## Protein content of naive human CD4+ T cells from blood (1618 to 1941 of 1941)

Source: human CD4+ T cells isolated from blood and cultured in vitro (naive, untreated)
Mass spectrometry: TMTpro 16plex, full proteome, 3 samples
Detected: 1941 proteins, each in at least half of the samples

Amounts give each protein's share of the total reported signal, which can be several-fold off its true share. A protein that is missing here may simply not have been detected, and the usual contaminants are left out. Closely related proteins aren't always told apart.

1618. CPNE3 [O75131]	49 ppm, detected in 2 of 3
1619. MAN2B1 [O00754]	48 ppm
1620. CHMP4A [Q9BY43]	48 ppm
1621. SEC61B [P60468]	48 ppm, detected in 2 of 3
1622. RBM28 [Q9NW13]	48 ppm
1623. ARL3 [P36405]	48 ppm, detected in 2 of 3
1624. DCTPP1 [Q9H773]	48 ppm
1625. PGM1 [P36871]	48 ppm
1626. WASHC5 [Q12768]	48 ppm, detected in 2 of 3
1627. VPS29 [Q9UBQ0]	47 ppm
1628. CALU [O43852]	47 ppm, detected in 2 of 3
1629. STAU1 [O95793]	47 ppm
1630. CERS2 [Q96G23]	47 ppm
1631. SURF4 [O15260]	47 ppm, detected in 2 of 3
1632. TMX2 [Q9Y320]	47 ppm, detected in 2 of 3
1633. FIP1L1 [Q6UN15]	47 ppm
1634. FHOD1 [Q9Y613]	47 ppm, detected in 2 of 3
1635. PPHLN1 [Q8NEY8]	47 ppm, detected in 2 of 3
1636. CUL2 [Q13617]	47 ppm
1637. EMC8 [O43402]	47 ppm, detected in 2 of 3
1638. CGAS [Q8N884]	46 ppm
1639. MTA3 [Q9BTC8]	46 ppm, detected in 2 of 3
1640. UFC1 [Q9Y3C8]	46 ppm, detected in 2 of 3
1641. ARL6IP1 [Q15041]	46 ppm
1642. PPP6R1 [Q9UPN7]	46 ppm, detected in 2 of 3
1643. ZNF326 [Q5BKZ1]	46 ppm, detected in 2 of 3
1644. CPSF1 [Q10570]	46 ppm, detected in 2 of 3
1645. MCCC2 [Q9HCC0]	46 ppm, detected in 2 of 3
1646. THOC2 [Q8NI27]	46 ppm
1647. GATAD2A [Q86YP4]	46 ppm, detected in 2 of 3
1648. GIT2 [Q14161]	46 ppm
1649. SMU1 [Q2TAY7]	46 ppm
1650. CUL1 [Q13616]	45 ppm
1651. SPTLC1 [O15269]	45 ppm, detected in 2 of 3
1652. WTAP [Q15007]	45 ppm, detected in 2 of 3
1653. ATP2A3 [Q93084]	45 ppm, detected in 2 of 3
1654. IDI1 [Q13907]	44 ppm, detected in 2 of 3
1655. SORD [Q00796]	44 ppm
1656. TRAFD1 [O14545]	44 ppm
1657. CZIB [Q9NWV4]	44 ppm, detected in 2 of 3
1658. CORO7 [P57737]	44 ppm
1659. HSDL2 [Q6YN16]	44 ppm
1660. SASH3 [O75995]	44 ppm
1661. UROD [P06132]	44 ppm, detected in 2 of 3
1662. PSMD5 [Q16401]	43 ppm, detected in 2 of 3
1663. DIS3 [Q9Y2L1]	43 ppm, detected in 2 of 3
1664. GK [P32189]	43 ppm, detected in 2 of 3
1665. ARHGEF2 [Q92974]	43 ppm
1666. IPO4 [Q8TEX9]	43 ppm
1667. SEC23IP [Q9Y6Y8]	43 ppm, detected in 2 of 3
1668. RNASEH2C [Q8TDP1]	43 ppm, detected in 2 of 3
1669. APOBEC3G [Q9HC16]	43 ppm
1670. UBE2S [Q16763]	42 ppm
1671. CMAS [Q8NFW8]	42 ppm, detected in 2 of 3
1672. DPM1 [O60762]	42 ppm, detected in 2 of 3
1673. SNX2 [O60749]	42 ppm
1674. EIF2B2 [P49770]	42 ppm, detected in 2 of 3
1675. ACOX1 [Q15067]	42 ppm, detected in 2 of 3
1676. XPO5 [Q9HAV4]	42 ppm, detected in 2 of 3
1677. PRKRA [O75569]	41 ppm, detected in 2 of 3
1678. PELP1 [Q8IZL8]	41 ppm, detected in 2 of 3
1679. CTSC [P53634]	41 ppm, detected in 2 of 3
1680. DIMT1 [Q9UNQ2]	41 ppm, detected in 2 of 3
1681. UNC13D [Q70J99]	41 ppm
1682. ISG20L2 [Q9H9L3]	41 ppm, detected in 2 of 3
1683. TELO2 [Q9Y4R8]	41 ppm
1684. PPP6R3 [Q5H9R7]	41 ppm, detected in 2 of 3
1685. ZNF207 [O43670]	41 ppm, detected in 2 of 3
1686. THOC3 [Q96J01]	41 ppm, detected in 2 of 3
1687. FRYL [O94915]	40 ppm, detected in 2 of 3
1688. EML4 [Q9HC35]	40 ppm, detected in 2 of 3
1689. ZC3H18 [Q86VM9]	40 ppm, detected in 2 of 3
1690. HMGB3 [O15347]	39 ppm, detected in 2 of 3
1691. GYG1 [P46976]	39 ppm
1692. BDH1 [Q02338]	39 ppm
1693. RALB [P11234]	39 ppm, detected in 2 of 3
1694. RDH11 [Q8TC12]	39 ppm, detected in 2 of 3
1695. TBL3 [Q12788]	39 ppm
1696. RNMT [O43148]	39 ppm
1697. TOMM5 [Q8N4H5]	38 ppm, detected in 2 of 3
1698. DHPS [P49366]	38 ppm
1699. ANAPC1 [Q9H1A4]	38 ppm, detected in 2 of 3
1700. TIPRL [O75663]	38 ppm, detected in 2 of 3
1701. PAFAH1B2 [P68402]	38 ppm, detected in 2 of 3
1702. ITGB1 [P05556]	38 ppm
1703. AGFG1 [P52594]	38 ppm
1704. NUP37 [Q8NFH4]	38 ppm, detected in 2 of 3
1705. REXO2 [Q9Y3B8]	37 ppm, detected in 2 of 3
1706. PSME3IP1 [Q9GZU8]	37 ppm
1707. MLEC [Q14165]	37 ppm, detected in 2 of 3
1708. DPP4 [P27487]	37 ppm, detected in 2 of 3
1709. CSTF1 [Q05048]	37 ppm
1710. NDUFB11 [Q9NX14]	37 ppm, detected in 2 of 3
1711. UBR4 [Q5T4S7]	37 ppm
1712. TACC3 [Q9Y6A5]	37 ppm, detected in 2 of 3
1713. PPP4C [P60510]	37 ppm, detected in 2 of 3
1714. EXOSC7 [Q15024]	36 ppm
1715. RBMS1 [P29558]	36 ppm
1716. GRAP2 [O75791]	36 ppm
1717. PIN4 [Q9Y237]	36 ppm, detected in 2 of 3
1718. TYMP [P19971]	36 ppm, detected in 2 of 3
1719. NSUN5 [Q96P11]	36 ppm, detected in 2 of 3
1720. NDUFB5 [O43674]	36 ppm, detected in 2 of 3
1721. ECI1 [P42126]	36 ppm, detected in 2 of 3
1722. PCLAF [Q15004]	36 ppm, detected in 2 of 3
1723. MVD [P53602]	35 ppm
1724. PPIH [O43447]	35 ppm, detected in 2 of 3
1725. CLNS1A [P54105]	35 ppm, detected in 2 of 3
1726. DBI [P07108]	35 ppm
1727. TMEM214 [Q6NUQ4]	35 ppm
1728. ZMPSTE24 [O75844]	35 ppm, detected in 2 of 3
1729. NSF [P46459]	35 ppm, detected in 2 of 3
1730. FAM50A [Q14320]	35 ppm, detected in 2 of 3
1731. IL2RA [P01589]	35 ppm, detected in 2 of 3
1732. FAM98A [Q8NCA5]	35 ppm
1733. KYAT3 [Q6YP21]	35 ppm, detected in 2 of 3
1734. RMDN1 [Q96DB5]	34 ppm, detected in 2 of 3
1735. CDK11B [P21127]	34 ppm, detected in 2 of 3
1736. HELLS [Q9NRZ9]	34 ppm
1737. GATAD2B [Q8WXI9]	34 ppm, detected in 2 of 3
1738. LPXN [O60711]	34 ppm
1739. SAMSN1 [Q9NSI8]	34 ppm
1740. PSMG4 [Q5JS54]	34 ppm, detected in 2 of 3
1741. COPZ1 [P61923]	33 ppm, detected in 2 of 3
1742. NAXE [Q8NCW5]	33 ppm, detected in 2 of 3
1743. FDX1 [P10109]	33 ppm, detected in 2 of 3
1744. ZFR [Q96KR1]	33 ppm
1745. CEBPZ [Q03701]	33 ppm, detected in 2 of 3
1746. NDUFA8 [P51970]	33 ppm, detected in 2 of 3
1747. LSM2 [Q9Y333]	33 ppm
1748. TRIR [Q9BQ61]	32 ppm
1749. SEH1L [Q96EE3]	32 ppm, detected in 2 of 3
1750. EED [O75530]	32 ppm
1751. RTF2 [Q9BY42]	32 ppm, detected in 2 of 3
1752. PPWD1 [Q96BP3]	32 ppm, detected in 2 of 3
1753. NUP107 [P57740]	32 ppm, detected in 2 of 3
1754. MRM3 [Q9HC36]	32 ppm, detected in 2 of 3
1755. NUSAP1 [Q9BXS6]	32 ppm, detected in 2 of 3
1756. SMN1 [Q16637]	32 ppm, detected in 2 of 3
1757. ABI1 [Q8IZP0]	32 ppm
1758. BAG2 [O95816]	32 ppm
1759. RER1 [O15258]	32 ppm, detected in 2 of 3
1760. GPS1 [Q13098]	32 ppm, detected in 2 of 3
1761. WASHC4 [Q2M389]	32 ppm
1762. NUP88 [Q99567]	32 ppm, detected in 2 of 3
1763. JPT1 [Q9UK76]	31 ppm
1764. PRPF31 [Q8WWY3]	31 ppm, detected in 2 of 3
1765. GNPDA1 [P46926]	31 ppm, detected in 2 of 3
1766. AP1G1 [O43747]	31 ppm, detected in 2 of 3
1767. PCF11 [O94913]	31 ppm, detected in 2 of 3
1768. CIAO2B [Q9Y3D0]	31 ppm
1769. MIX23 [Q4VC31]	31 ppm
1770. CWF19L1 [Q69YN2]	31 ppm, detected in 2 of 3
1771. TRMT10C [Q7L0Y3]	31 ppm
1772. C9orf78 [Q9NZ63]	31 ppm, detected in 2 of 3
1773. ZNF598 [Q86UK7]	30 ppm, detected in 2 of 3
1774. ATL3 [Q6DD88]	30 ppm, detected in 2 of 3
1775. CISD1 [Q9NZ45]	30 ppm, detected in 2 of 3
1776. P4HA1 [P13674]	30 ppm
1777. DFFA [O00273]	30 ppm
1778. NRDC [O43847]	30 ppm
1779. CD74 [P04233]	30 ppm
1780. IMP4 [Q96G21]	30 ppm, detected in 2 of 3
1781. UTP4 [Q969X6]	30 ppm, detected in 2 of 3
1782. ACSL4 [O60488]	30 ppm
1783. NIFK [Q9BYG3]	30 ppm, detected in 2 of 3
1784. STUB1 [Q9UNE7]	30 ppm, detected in 2 of 3
1785. WDR36 [Q8NI36]	29 ppm, detected in 2 of 3
1786. NAE1 [Q13564]	29 ppm, detected in 2 of 3
1787. SP1 [P08047]	29 ppm, detected in 2 of 3
1788. PPME1 [Q9Y570]	29 ppm, detected in 2 of 3
1789. RNF40 [O75150]	29 ppm, detected in 2 of 3
1790. WDR5 [P61964]	29 ppm
1791. TMEM245 [Q9H330]	29 ppm, detected in 2 of 3
1792. NCOA5 [Q9HCD5]	29 ppm, detected in 2 of 3
1793. HINT2 [Q9BX68]	28 ppm, detected in 2 of 3
1794. CYB5A [P00167]	28 ppm
1795. CHAC2 [Q8WUX2]	28 ppm
1796. YKT6 [O15498]	28 ppm, detected in 2 of 3
1797. SEC11C [Q9BY50]	28 ppm, detected in 2 of 3
1798. POLD2 [P49005]	28 ppm, detected in 2 of 3
1799. SH3GLB2 [Q9NR46]	28 ppm, detected in 2 of 3
1800. GTF3C5 [Q9Y5Q8]	28 ppm
1801. ATP6V1C1 [P21283]	27 ppm, detected in 2 of 3
1802. SMARCB1 [Q12824]	27 ppm, detected in 2 of 3
1803. SLX9 [Q9NSI2]	27 ppm
1804. OAS2 [P29728]	27 ppm, detected in 2 of 3
1805. HLA-DRA [P01903]	27 ppm, detected in 2 of 3
1806. PLCG1 [P19174]	27 ppm, detected in 2 of 3
1807. PELO [Q9BRX2]	27 ppm, detected in 2 of 3
1808. SLC27A2 [O14975]	27 ppm
1809. AAK1 [Q2M2I8]	27 ppm, detected in 2 of 3
1810. LIMS1 [P48059]	27 ppm, detected in 2 of 3
1811. ABHD10 [Q9NUJ1]	27 ppm, detected in 2 of 3
1812. BCAT2 [O15382]	26 ppm
1813. APIP [Q96GX9]	26 ppm, detected in 2 of 3
1814. OSGEP [Q9NPF4]	26 ppm, detected in 2 of 3
1815. CD3D [P04234]	26 ppm, detected in 2 of 3
1816. WBP11 [Q9Y2W2]	26 ppm, detected in 2 of 3
1817. IFNG [P01579]	26 ppm, detected in 2 of 3
1818. COPS5 [Q92905]	26 ppm, detected in 2 of 3
1819. NOSIP [Q9Y314]	26 ppm, detected in 2 of 3
1820. CEP55 [Q53EZ4]	26 ppm, detected in 2 of 3
1821. BAZ1A [Q9NRL2]	26 ppm, detected in 2 of 3
1822. SSR1 [P43307]	26 ppm
1823. RFTN1 [Q14699]	26 ppm
1824. SRPK1 [Q96SB4]	26 ppm
1825. MRPS31 [Q92665]	25 ppm
1826. CHD1L [Q86WJ1]	25 ppm
1827. COPG2 [Q9UBF2]	25 ppm, detected in 2 of 3
1828. SMS [P52788]	25 ppm, detected in 2 of 3
1829. MBD2 [Q9UBB5]	25 ppm, detected in 2 of 3
1830. SERF2 [P84101]	25 ppm, detected in 2 of 3
1831. UBXN4 [Q92575]	25 ppm, detected in 2 of 3
1832. RANBP3 [Q9H6Z4]	25 ppm, detected in 2 of 3
1833. MRPS18A [Q9NVS2]	25 ppm, detected in 2 of 3
1834. ARMT1 [Q9H993]	24 ppm, detected in 2 of 3
1835. UBE2C [O00762]	24 ppm
1836. CGGBP1 [Q9UFW8]	24 ppm, detected in 2 of 3
1837. PGP [A6NDG6]	24 ppm, detected in 2 of 3
1838. IKBIP [Q70UQ0]	24 ppm
1839. MRPL53 [Q96EL3]	24 ppm
1840. MTCH1 [Q9NZJ7]	24 ppm, detected in 2 of 3
1841. TOLLIP [Q9H0E2]	24 ppm, detected in 2 of 3
1842. DCK [P27707]	24 ppm
1843. GCLM [P48507]	24 ppm
1844. NOP9 [Q86U38]	23 ppm, detected in 2 of 3
1845. COPS3 [Q9UNS2]	23 ppm, detected in 2 of 3
1846. USP15 [Q9Y4E8]	23 ppm, detected in 2 of 3
1847. DNAJA3 [Q96EY1]	22 ppm, detected in 2 of 3
1848. NDUFA13 [Q9P0J0]	22 ppm, detected in 2 of 3
1849. NMI [Q13287]	22 ppm, detected in 2 of 3
1850. POLR2I [P36954]	22 ppm, detected in 2 of 3
1851. MORF4L1 [Q9UBU8]	22 ppm, detected in 2 of 3
1852. PSMG2 [Q969U7]	22 ppm, detected in 2 of 3
1853. PDCD10 [Q9BUL8]	21 ppm, detected in 2 of 3
1854. CDC73 [Q6P1J9]	21 ppm, detected in 2 of 3
1855. POLE3 [Q9NRF9]	21 ppm, detected in 2 of 3
1856. ARF6 [P62330]	21 ppm, detected in 2 of 3
1857. CSTF3 [Q12996]	21 ppm, detected in 2 of 3
1858. PTPN7 [P35236]	21 ppm, detected in 2 of 3
1859. ARK2N [Q96B23]	21 ppm
1860. MYG1 [Q9HB07]	21 ppm, detected in 2 of 3
1861. UBE2D3 [P61077]	21 ppm, detected in 2 of 3
1862. KIF11 [P52732]	21 ppm, detected in 2 of 3
1863. FKBP15 [Q5T1M5]	21 ppm, detected in 2 of 3
1864. ADI1 [Q9BV57]	20 ppm, detected in 2 of 3
1865. CKS1B [P61024]	20 ppm, detected in 2 of 3
1866. RIF1 [Q5UIP0]	20 ppm, detected in 2 of 3
1867. MYOF [Q9NZM1]	20 ppm, detected in 2 of 3
1868. ALG5 [Q9Y673]	20 ppm, detected in 2 of 3
1869. TLE3 [Q04726]	20 ppm, detected in 2 of 3
1870. ACAA1 [P09110]	20 ppm
1871. POLR1C [O15160]	20 ppm, detected in 2 of 3
1872. RCN1 [Q15293]	20 ppm, detected in 2 of 3
1873. TPX2 [Q9ULW0]	19 ppm, detected in 2 of 3
1874. SRP19 [P09132]	19 ppm, detected in 2 of 3
1875. NUP85 [Q9BW27]	19 ppm, detected in 2 of 3
1876. RPL29 [P47914]	19 ppm, detected in 2 of 3
1877. CDC40 [O60508]	19 ppm, detected in 2 of 3
1878. SMARCD2 [Q92925]	19 ppm, detected in 2 of 3
1879. USP9X [Q93008]	18 ppm, detected in 2 of 3
1880. IMP3 [Q9NV31]	18 ppm
1881. MRPS22 [P82650]	18 ppm, detected in 2 of 3
1882. SURF6 [O75683]	18 ppm, detected in 2 of 3
1883. HLA-DRB1 [P01911]	18 ppm, detected in 2 of 3
1884. ZW10 [O43264]	18 ppm
1885. SERPINH1 [P50454]	18 ppm
1886. GLRX [P35754]	18 ppm, detected in 2 of 3
1887. SUMF2 [Q8NBJ7]	18 ppm, detected in 2 of 3
1888. OAT [P04181]	17 ppm, detected in 2 of 3
1889. ATAD1 [Q8NBU5]	17 ppm, detected in 2 of 3
1890. POLA2 [Q14181]	17 ppm, detected in 2 of 3
1891. LYRM7 [Q5U5X0]	17 ppm
1892. SLC16A1 [P53985]	17 ppm, detected in 2 of 3
1893. EIF1B [O60739]	17 ppm, detected in 2 of 3
1894. HEATR1 [Q9H583]	17 ppm, detected in 2 of 3
1895. DDX52 [Q9Y2R4]	17 ppm, detected in 2 of 3
1896. LARP7 [Q4G0J3]	16 ppm, detected in 2 of 3
1897. NOL11 [Q9H8H0]	16 ppm, detected in 2 of 3
1898. GTF2F1 [P35269]	16 ppm, detected in 2 of 3
1899. COPS8 [Q99627]	16 ppm, detected in 2 of 3
1900. FKBP2 [P26885]	16 ppm, detected in 2 of 3
1901. AATF [Q9NY61]	16 ppm, detected in 2 of 3
1902. GALNT2 [Q10471]	15 ppm, detected in 2 of 3
1903. SPOUT1 [Q5T280]	15 ppm, detected in 2 of 3
1904. ATP6V1G1 [O75348]	15 ppm, detected in 2 of 3
1905. VAC14 [Q08AM6]	15 ppm, detected in 2 of 3
1906. HSPBP1 [Q9NZL4]	14 ppm, detected in 2 of 3
1907. RNASEH2B [Q5TBB1]	14 ppm, detected in 2 of 3
1908. TRIM22 [Q8IYM9]	14 ppm, detected in 2 of 3
1909. GNL2 [Q13823]	14 ppm, detected in 2 of 3
1910. IDH3G [P51553]	14 ppm, detected in 2 of 3
1911. UBE2A [P49459]	14 ppm, detected in 2 of 3
1912. DERA [Q9Y315]	13 ppm, detected in 2 of 3
1913. PCYT2 [Q99447]	13 ppm, detected in 2 of 3
1914. ATAD2 [Q6PL18]	13 ppm, detected in 2 of 3
1915. PRRC1 [Q96M27]	12 ppm, detected in 2 of 3
1916. AP1S1 [P61966]	12 ppm, detected in 2 of 3
1917. WDR46 [O15213]	12 ppm, detected in 2 of 3
1918. AP3D1 [O14617]	12 ppm, detected in 2 of 3
1919. RB1 [P06400]	12 ppm, detected in 2 of 3
1920. IRGQ [Q8WZA9]	12 ppm, detected in 2 of 3
1921. SPC24 [Q8NBT2]	12 ppm, detected in 2 of 3
1922. DNAJC3 [Q13217]	12 ppm, detected in 2 of 3
1923. TIMM21 [Q9BVV7]	12 ppm, detected in 2 of 3
1924. UBE2O [Q9C0C9]	12 ppm, detected in 2 of 3
1925. TNF [P01375]	12 ppm, detected in 2 of 3
1926. WNK1 [Q9H4A3]	12 ppm, detected in 2 of 3
1927. COASY [Q13057]	12 ppm, detected in 2 of 3
1928. ZNF622 [Q969S3]	11 ppm, detected in 2 of 3
1929. ASMTL [O95671]	11 ppm, detected in 2 of 3
1930. LEF1 [Q9UJU2]	11 ppm, detected in 2 of 3
1931. LRBA [P50851]	11 ppm, detected in 2 of 3
1932. TRIM21 [P19474]	10 ppm, detected in 2 of 3
1933. DDI2 [Q5TDH0]	10 ppm, detected in 2 of 3
1934. RPL7L1 [Q6DKI1]	9.9 ppm, detected in 2 of 3
1935. RBM15 [Q96T37]	9.7 ppm, detected in 2 of 3
1936. LAS1L [Q9Y4W2]	9.4 ppm, detected in 2 of 3
1937. RCL1 [Q9Y2P8]	9.1 ppm, detected in 2 of 3
1938. TAMM41 [Q96BW9]	8.8 ppm, detected in 2 of 3
1939. TNIK [Q9UKE5]	7.9 ppm, detected in 2 of 3
1940. NUP160 [Q12769]	7.1 ppm, detected in 2 of 3
1941. ELOVL5 [Q9NYP7]	6.6 ppm, detected in 2 of 3